## CEP76, Centrosomal protein 76 in Chlorocebus sabaeus

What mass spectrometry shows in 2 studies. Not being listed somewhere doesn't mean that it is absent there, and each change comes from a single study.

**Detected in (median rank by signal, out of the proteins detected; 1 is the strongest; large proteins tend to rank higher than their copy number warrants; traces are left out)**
- Vero E6 cells — rank 3600 of 6100 (1 study)
- COS-7 cells — rank 4300 of 7900 (1 study)
- Vero E6 cells (Chlorocebus sabaeus with Severe acute respiratory syndrome coronavirus 2) — rank 3800 of 6100 (1 study)